# Proteins bound by HDAC1 Y48E versus wild-type HDAC1 in mouse embryonic stem cells

HDAC1 forms its complexes by binding ELM2–SANT domain proteins, such as MTA1–3, RCOR1–3, MIDEAS, MIER1–3 and RERE, or the scaffold SIN3. Structure-guided analysis picked tyrosine 48 on the HDAC1 surface as a contact for ELM2–SANT proteins but not for SIN3. In mouse embryonic stem cells whose endogenous Hdac1 and Hdac2 had been deleted, Flag-tagged HDAC1 carrying the Y48E substitution was expressed. Anti-Flag pull-downs from these cells are compared with pull-downs of Flag-tagged wild-type HDAC1.

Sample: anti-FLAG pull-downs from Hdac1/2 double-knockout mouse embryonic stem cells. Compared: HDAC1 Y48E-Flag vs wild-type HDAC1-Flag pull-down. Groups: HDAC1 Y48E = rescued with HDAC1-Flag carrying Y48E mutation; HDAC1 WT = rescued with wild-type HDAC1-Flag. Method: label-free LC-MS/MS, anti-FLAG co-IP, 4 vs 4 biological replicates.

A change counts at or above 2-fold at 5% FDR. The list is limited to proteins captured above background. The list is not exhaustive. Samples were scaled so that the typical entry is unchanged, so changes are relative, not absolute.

Of 379 proteins tested, 12 were higher and 40 lower in “HDAC1 Y48E” than in “HDAC1 WT”.

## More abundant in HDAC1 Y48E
Myo1c: 8.9-fold
Myh9: 3.7-fold
Cct7: 3.3-fold
Myl6: 2.9-fold
Myh10: 2.6-fold
Actg1: 2.6-fold
Cct8: 2.4-fold
Sin3b: 2.3-fold
Cct5: 2.2-fold
Cct6a: 2.2-fold
Myo6: 2.2-fold
Brms1l: 2.1-fold

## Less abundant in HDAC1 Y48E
Mta3: 65-fold
Gatad2b: 41-fold
Znf219: 39-fold
Chd4: 19-fold
Mta1: 17-fold
Mbd3: 16-fold
Rcor2: 16-fold
Gatad2a: 13-fold
Znf516: 12-fold
Mier1: 12-fold
Mta2: 11-fold
Mideas: 9.3-fold
Parp1: 9.2-fold
Rere: 7.3-fold
Kdm1a: 7.1-fold
Znf296: 7-fold
Bahcc1: 6.6-fold
Nfatc2ip: 5.9-fold
Zmym2: 5.3-fold
Sall4: 4.5-fold
Rcor1: 4.4-fold
Wdr5: 4-fold
Rbbp4: 4-fold
Trim28: 3.3-fold
Kpna3: 2.8-fold
Rbbp7: 2.4-fold
Csnk2a1: 2.1-fold

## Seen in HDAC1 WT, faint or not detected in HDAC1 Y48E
Hdac2: 4/4 replicates
Sall1: 4/4 replicates
Mbd2: 4/4 replicates
Phf21a: 4/4 replicates
Ctbp2: 4/4 replicates
Zmym3: 4/4 replicates
Znf462: 4/4 replicates
Znf423: 4/4 replicates
Hmg20a: 4/4 replicates
Mier3: 4/4 replicates
Kpna4: 4/4 replicates
Nacc1: 4/4 replicates
Trerf1: 4/4 replicates

Subunits of every ELM2–SANT-based complex are lower with the mutant: NuRD (MTA1/2/3, CHD4, GATAD2A/B, MBD3), CoREST (RCOR1/2, KDM1A), MiDAC (MIDEAS), MIER1 and RERE. In contrast, SIN3B and BRMS1L of the SIN3 complex are higher. The mutant bait itself was recovered at a lower level than wild type, and the rise in myosins, actin and chaperonin subunits probably reflects bead background.